U3 small nucleolar RNA-associated protein 14 homolog A (UTP14A), Bos taurus

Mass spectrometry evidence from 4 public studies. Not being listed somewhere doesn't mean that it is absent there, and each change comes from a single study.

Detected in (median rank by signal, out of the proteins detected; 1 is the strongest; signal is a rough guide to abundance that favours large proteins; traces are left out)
  MDBK cells (Bos taurus with Caprine alphaherpesvirus 1) | #1000 of 3100 (1 study)
  MDBK cells | #1000 of 3100 (1 study)
  blastocyst | #1000 of 2000 (1 study)
  myoblasts | #2800 of 4800 (1 study)
  testis | #3000 of 4400 (1 study)

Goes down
  conventional differentiation medium vs undifferentiated myoblasts in myoblast medium, in primary bovine myoblast lines derived from skeletal muscle and expanded in culture: 1.8× (n=2)